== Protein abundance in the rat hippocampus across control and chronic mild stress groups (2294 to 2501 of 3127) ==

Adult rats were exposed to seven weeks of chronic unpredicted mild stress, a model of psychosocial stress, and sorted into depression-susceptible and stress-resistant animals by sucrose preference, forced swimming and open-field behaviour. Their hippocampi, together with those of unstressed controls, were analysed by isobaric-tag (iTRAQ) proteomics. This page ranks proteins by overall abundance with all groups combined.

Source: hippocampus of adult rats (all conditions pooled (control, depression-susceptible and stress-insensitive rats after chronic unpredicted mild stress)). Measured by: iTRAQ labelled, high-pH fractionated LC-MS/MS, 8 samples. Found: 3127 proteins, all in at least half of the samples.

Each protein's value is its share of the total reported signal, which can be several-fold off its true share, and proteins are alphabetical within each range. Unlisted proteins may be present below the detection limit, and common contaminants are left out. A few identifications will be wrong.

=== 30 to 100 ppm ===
{"Gene": "A0A0A0MY51", "Accession": "A0A0A0MY51"}
{"Gene": "A1bg", "Accession": "Q9EPH1"}
{"Gene": "Abcb10", "Accession": "Q5FVL8"}
{"Gene": "Abhd14b", "Accession": "Q6DGG1"}
{"Gene": "Abhd16a", "Accession": "Q6MG55"}
{"Gene": "Abhd17b/Abhd17a", "Accession": "Q6AY17"}
{"Gene": "Acot11", "Accession": "F1LX28"}
{"Gene": "Acp6", "Accession": "Q4FZU0"}
{"Gene": "Acsf3", "Accession": "D3ZUX7"}
{"Gene": "Actr3b", "Accession": "F1LY09"}
{"Gene": "Adcy5", "Accession": "Q04400"}
{"Gene": "Adhfe1", "Accession": "Q4QQW3"}
{"Gene": "Adrm1", "Accession": "Q9JMB5"}
{"Gene": "Akr1b7", "Accession": "F7EMK8"}
{"Gene": "Aplp1", "Accession": "F1LRS5"}
{"Gene": "Arhgef11", "Accession": "Q9ES67"}
{"Gene": "Armc8", "Accession": "F1M943"}
{"Gene": "Arvcf", "Accession": "B4F7F3"}
{"Gene": "Aspa", "Accession": "Q9R1T5"}
{"Gene": "Atg7", "Accession": "Q641Y5"}
{"Gene": "Atox1", "Accession": "Q9WUC4"}
{"Gene": "Atp13a1", "Accession": "G3V7I3"}
{"Gene": "Atp6ap1", "Accession": "O54715"}
{"Gene": "Banf1", "Accession": "Q9R1T1"}
{"Gene": "Bcam", "Accession": "Q9ESS6"}
{"Gene": "Bola2", "Accession": "D4A9P7"}
{"Gene": "Brinp1", "Accession": "Q925T8"}
{"Gene": "Btbd17", "Accession": "D4A8L9"}
{"Gene": "Cadps2", "Accession": "F1LWT1"}
{"Gene": "Caprin1", "Accession": "Q5M9G3"}
{"Gene": "Carhsp1", "Accession": "Q9WU49"}
{"Gene": "Ccdc88a", "Accession": "D3ZYD7"}
{"Gene": "Cd38", "Accession": "Q64244"}
{"Gene": "Cdc37l1", "Accession": "Q5XIC3"}
{"Gene": "Cdc42ep4", "Accession": "B1WC33"}
{"Gene": "Chid1", "Accession": "A0JPQ9"}
{"Gene": "Chp1", "Accession": "P61023"}
{"Gene": "Clic4", "Accession": "Q9Z0W7"}
{"Gene": "Clpb", "Accession": "Q9WTT2"}
{"Gene": "Clstn1", "Accession": "Q6Q0N0"}
{"Gene": "Cluh", "Accession": "D3ZKG9"}
{"Gene": "Cnnm1", "Accession": "D4A1C0"}
{"Gene": "Cnot1", "Accession": "G3V7M0"}
{"Gene": "Col4a2", "Accession": "F1M6Q3"}
{"Gene": "Col6a2", "Accession": "F1LNH3"}
{"Gene": "Col6a3", "Accession": "D4A115"}
{"Gene": "Commd5", "Accession": "Q9ERR2"}
{"Gene": "Cp", "Accession": "P13635"}
{"Gene": "Cryz", "Accession": "Q6AYT0"}
{"Gene": "Csnk1a1", "Accession": "P97633"}
{"Gene": "Ctnnbl1", "Accession": "Q4V8K2"}
{"Gene": "Cyb5a", "Accession": "P00173"}
{"Gene": "Ddhd1", "Accession": "Q3ZAU5"}
{"Gene": "Dgkh", "Accession": "D3ZSZ6"}
{"Gene": "Dhrs1", "Accession": "Q6AXY8"}
{"Gene": "Dlgap4", "Accession": "P97839"}
{"Gene": "Dnajb6", "Accession": "Q6AYU3"}
{"Gene": "Dnajc7", "Accession": "A0A0G2K435"}
{"Gene": "Dnajc8", "Accession": "Q642C0"}
{"Gene": "Dock3", "Accession": "F1M4N6"}
{"Gene": "Ecpas", "Accession": "F1M446"}
{"Gene": "Edil3", "Accession": "F1M6P8"}
{"Gene": "Eif3c", "Accession": "B5DFC8"}
{"Gene": "Elavl4", "Accession": "O09032"}
{"Gene": "Emd", "Accession": "Q63190"}
{"Gene": "Ephb2", "Accession": "F1MAJ0"}
{"Gene": "Erc1", "Accession": "Q811U3"}
{"Gene": "Esyt1", "Accession": "Q9Z1X1"}
{"Gene": "Fam120b", "Accession": "A0A0G2K8J8"}
{"Gene": "Fam169a", "Accession": "D3ZKX8"}
{"Gene": "Fbxo41", "Accession": "A0A0G2K9A9"}
{"Gene": "Fbxo7", "Accession": "Q68FS3"}
{"Gene": "Fry", "Accession": "A0A0G2K749"}
{"Gene": "Fyn", "Accession": "Q62844"}
{"Gene": "Galk1", "Accession": "Q5RKH2"}
{"Gene": "Gatd1", "Accession": "D3ZVI9"}
{"Gene": "Get4", "Accession": "F1LXF5"}
{"Gene": "Gng5", "Accession": "P63219"}
{"Gene": "Gng7", "Accession": "P43425"}
{"Gene": "Gpr37l1", "Accession": "Q9QYC5"}
{"Gene": "Gprin3", "Accession": "D3ZF21"}
{"Gene": "Gstm4", "Accession": "Q5BK56"}
{"Gene": "H1-4", "Accession": "P15865"}
{"Gene": "Hccs", "Accession": "D3ZL85"}
{"Gene": "Hcn1", "Accession": "Q9JKB0"}
{"Gene": "Hexb", "Accession": "Q6AXR4"}
{"Gene": "Hras", "Accession": "P20171"}
{"Gene": "Hspg2", "Accession": "F1M566"}
{"Gene": "Htra2", "Accession": "B0BNB9"}
{"Gene": "Hycc2", "Accession": "Q4V7D4"}
{"Gene": "Ilf2", "Accession": "Q7TP98"}
{"Gene": "Inpp5a", "Accession": "D3ZZX1"}
{"Gene": "Iqsec2", "Accession": "A0A0G2JZX5"}
{"Gene": "Itfg1", "Accession": "Q8R4E1"}
{"Gene": "Jam2", "Accession": "F1M065"}
{"Gene": "Jam3", "Accession": "Q68FQ2"}
{"Gene": "Jup", "Accession": "Q6P0K8"}
{"Gene": "Kpna3", "Accession": "Q56R18"}
{"Gene": "Lactb2", "Accession": "Q561R9"}
{"Gene": "Lamp2", "Accession": "P17046"}
{"Gene": "Lamtor1", "Accession": "Q6P791"}
{"Gene": "Lmbrd2", "Accession": "D3ZUP8"}
{"Gene": "Lmo7", "Accession": "A0A0G2K8R3"}
{"Gene": "Lrrfip1", "Accession": "Q66HF9"}
{"Gene": "Lsm4", "Accession": "D4A2C6"}
{"Gene": "Lss", "Accession": "P48450"}
{"Gene": "Man2c1", "Accession": "P21139"}
{"Gene": "Marcks", "Accession": "P30009"}
{"Gene": "Mmab", "Accession": "M0R959"}
{"Gene": "Mras", "Accession": "P97538"}
{"Gene": "Mtch2", "Accession": "B0BN52"}
{"Gene": "Mtss2", "Accession": "D4A3S6"}
{"Gene": "Mycbp2", "Accession": "D4A2D3"}
{"Gene": "Naa11", "Accession": "Q4V8K3"}
{"Gene": "Naa50", "Accession": "D4A5Y6"}
{"Gene": "Nfu1", "Accession": "D3ZA85"}
{"Gene": "Nub1", "Accession": "F7ES73"}
{"Gene": "Nup205", "Accession": "D4A7R3"}
{"Gene": "Nup93", "Accession": "Q66HC5"}
{"Gene": "Otud6b", "Accession": "D3ZGY2"}
{"Gene": "P20759", "Accession": "P20759"}
{"Gene": "Pcyox1l", "Accession": "B5DEI0"}
{"Gene": "Pdk1", "Accession": "Q63065"}
{"Gene": "Pdp1", "Accession": "O88483"}
{"Gene": "Pgrmc1", "Accession": "P70580"}
{"Gene": "Pisd", "Accession": "D3ZAW2"}
{"Gene": "Pls1", "Accession": "A0A0G2QC04"}
{"Gene": "Pmm2", "Accession": "B5DF46"}
{"Gene": "Pnpo", "Accession": "O88794"}
{"Gene": "Ppil1", "Accession": "Q4KLI4"}
{"Gene": "Ppp1r12c", "Accession": "A0A0G2K4R1"}
{"Gene": "Ppp6c", "Accession": "Q64620"}
{"Gene": "Pptc7", "Accession": "D4A520"}
{"Gene": "Prex1", "Accession": "D3ZS72"}
{"Gene": "Prrc2a", "Accession": "Q6MG48"}
{"Gene": "Prune2", "Accession": "Q5BJR4"}
{"Gene": "Psme2", "Accession": "Q63798"}
{"Gene": "Ptbp2", "Accession": "Q66H20"}
{"Gene": "Ptn", "Accession": "P63090"}
{"Gene": "Ptpn5", "Accession": "P35234"}
{"Gene": "Ptpn9", "Accession": "Q641Z2"}
{"Gene": "Ptprn", "Accession": "Q63259"}
{"Gene": "Rab11fip5", "Accession": "A0A0G2K1W1"}
{"Gene": "Rabep2", "Accession": "Q62835"}
{"Gene": "Rac3", "Accession": "M0R5T4"}
{"Gene": "Raly", "Accession": "Q5PQR0"}
{"Gene": "Rdh11", "Accession": "Q6AXX5"}
{"Gene": "Reep1", "Accession": "D4A193"}
{"Gene": "Renbp", "Accession": "P51607"}
{"Gene": "Retreg2", "Accession": "Q3MHU5"}
{"Gene": "Ric8a", "Accession": "Q80ZG1"}
{"Gene": "Rnf170", "Accession": "M0R7Z2"}
{"Gene": "Rpl14", "Accession": "Q63507"}
{"Gene": "Rpl28", "Accession": "P17702"}
{"Gene": "Rpl32", "Accession": "P62912"}
{"Gene": "Rpl34", "Accession": "P11250"}
{"Gene": "Rps15a", "Accession": "P62246"}
{"Gene": "Scpep1", "Accession": "Q920A6"}
{"Gene": "Sec24a", "Accession": "D3ZZA8"}
{"Gene": "Sec61a1", "Accession": "P61621"}
{"Gene": "Sec61a2", "Accession": "D3ZEH3"}
{"Gene": "Sema4a", "Accession": "F7F3I7"}
{"Gene": "Serpine2", "Accession": "P07092"}
{"Gene": "Setd7", "Accession": "D4ADE5"}
{"Gene": "Shisa7", "Accession": "D3ZPJ0"}
{"Gene": "Sirt3", "Accession": "C6ZII9"}
{"Gene": "Skic3", "Accession": "D3ZL50"}
{"Gene": "Slc1a4", "Accession": "Q76GL9"}
{"Gene": "Slc25a46", "Accession": "Q5EB62"}
{"Gene": "Slitrk5", "Accession": "M0R9U3"}
{"Gene": "Smarca4", "Accession": "Q8K1P7"}
{"Gene": "Snap47", "Accession": "Q6P6S0"}
{"Gene": "Sntb1", "Accession": "D3ZWC6"}
{"Gene": "Sorbs2", "Accession": "O35413"}
{"Gene": "Sorcs2", "Accession": "D3ZW09"}
{"Gene": "Spon1", "Accession": "P35446"}
{"Gene": "Srsf2", "Accession": "Q6PDU1"}
{"Gene": "Srsf6", "Accession": "G3V6S8"}
{"Gene": "Steap3", "Accession": "Q5RKL5"}
{"Gene": "Stmn3", "Accession": "Q9JHU6"}
{"Gene": "Strn4", "Accession": "A0A0G2JX43"}
{"Gene": "Supv3l1", "Accession": "Q5EBA1"}
{"Gene": "Svip", "Accession": "P0C0A9"}
{"Gene": "Syne1", "Accession": "D3ZEA8"}
{"Gene": "Tacc1", "Accession": "D4A927"}
{"Gene": "Tcp11l1", "Accession": "F1M9Y7"}
{"Gene": "Tesc", "Accession": "D3ZTN1"}
{"Gene": "Thnsl2", "Accession": "Q5M7T9"}
{"Gene": "Tiprl", "Accession": "A2VCX1"}
{"Gene": "Tmem30a", "Accession": "Q6AY41"}
{"Gene": "Tmpo", "Accession": "Q62733"}
{"Gene": "Trank1", "Accession": "D3ZSG2"}
{"Gene": "Trappc1", "Accession": "Q2KMM2"}
{"Gene": "Trpv2", "Accession": "Q9WUD2"}
{"Gene": "Tstd3", "Accession": "G3V8W9"}
{"Gene": "Tubg1", "Accession": "P83888"}
{"Gene": "Tubgcp2", "Accession": "B2RYP8"}
{"Gene": "Uba3", "Accession": "Q99MI7"}
{"Gene": "Ube4a", "Accession": "Q6P7A2"}
{"Gene": "Ubqln4", "Accession": "D4A3P1"}
{"Gene": "Ubxn1", "Accession": "Q499N6"}
{"Gene": "Ufc1", "Accession": "Q6BBI8"}
{"Gene": "Vcam1", "Accession": "P29534"}
{"Gene": "Vps11", "Accession": "D3ZTB4"}
{"Gene": "Vps13c", "Accession": "D4A4K4"}
{"Gene": "Vps18", "Accession": "B5DFJ4"}
{"Gene": "Vps50", "Accession": "F1LSG8"}
{"Gene": "Wdfy1", "Accession": "A0A0G2K3L8"}